Saccharomyces cerevisiae MRP7 (Large ribosomal subunit protein bL27m) [P12687]

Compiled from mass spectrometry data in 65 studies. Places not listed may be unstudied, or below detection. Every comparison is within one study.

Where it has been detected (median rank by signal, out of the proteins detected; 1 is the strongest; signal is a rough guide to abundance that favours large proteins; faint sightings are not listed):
cultured cells; #1500 of 3600 (50 studies, middle half 1100 to 1800)
meiotic cells; #1400 of 2600 (1 study)
colonies; #1700 of 2500 (1 study)

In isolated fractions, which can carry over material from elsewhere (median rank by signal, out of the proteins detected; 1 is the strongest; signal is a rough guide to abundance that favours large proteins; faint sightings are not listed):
cultured cells, mitochondria; #350 of 2700 (6 studies, 130 to 490)
cultured cells, 3,000 g pellet; #620 of 3900 (1 study)
cultured cells, 1,000 g pellet; #710 of 3900 (1 study)
cultured cells, nucleus; #740 of 3400 (2 studies, 540 to 940)
cultured cells, chromatin; #1100 of 4300 (2 studies, 1000 to 1200)
cultured cells, crude membranes; #1000 of 3500 (1 study)

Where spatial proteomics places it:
mitochondrion; yeast cells

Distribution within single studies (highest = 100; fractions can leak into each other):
fractions of cultured cells: crude membranes 100, carbonate-washed membranes 80, whole 58, ER membranes, Rtn1 immunoisolation 33
fractions of cultured cells: 3,000 g pellet 100, 1,000 g pellet 81, 6,000 g pellet 29

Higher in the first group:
Saccharomyces cerevisiae cells | ethanol vs glucose as carbon source, wild type | 2.3× (n=4)
whole cells of Saccharomyces cerevisiae strain BY4741 | oleate vs glucose as carbon source | 1.6× (n=4)

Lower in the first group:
diploid SK1 budding yeast cells | 5 h vs 0 h in sporulation medium | 1.6× (n=3)
diploid SK1 budding yeast cells | 10 h vs 0 h in sporulation medium | 2.5× (n=3)
mitochondria isolated from Saccharomyces cerevisiae YPH499 cells | 37 °C vs 23 °C in wild type | 1.8× (n=4)

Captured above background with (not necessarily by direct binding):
anti-HA pull-downs from Saccharomyces cerevisiae cell lysates | HA-PUB1 WT pull-down vs background control pull-down | 17× (n=5)
anti-HA pull-downs from Saccharomyces cerevisiae cell lysates | HA-PUB1 mutant N pull-down vs background control pull-down | 4.1× (n=5)
pull-downs with DNA baits from soluble protein extracts of telomerase-negative (tlc1) Saccharomyces cerevisiae cells at senescence | telomeric DNA bait vs control DNA bait pull-down | 18× (n=4)
TAP pull-downs from Saccharomyces cerevisiae BY4741 cells grown in YPD | Prp43-TAP pull-down vs untagged control pull-down | 68× (n=4)
anti-FLAG pull-downs from Saccharomyces cerevisiae cells | FLAG-tagged Jlp2 pull-down vs HA-tagged Jlp2 control | 17× (n=4)
anti-FLAG pull-downs from lysed mitochondria of Saccharomyces cerevisiae | Phb2-FLAG pull-down vs untagged wild-type control, LDS elution | 7× (n=3)

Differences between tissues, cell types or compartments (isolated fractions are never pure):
Saccharomyces cerevisiae cells expressing Rtn1 bait grown in SCD complete medium | Rtn1-isolated ER membranes vs whole cell lysate | 3× lower (n=3)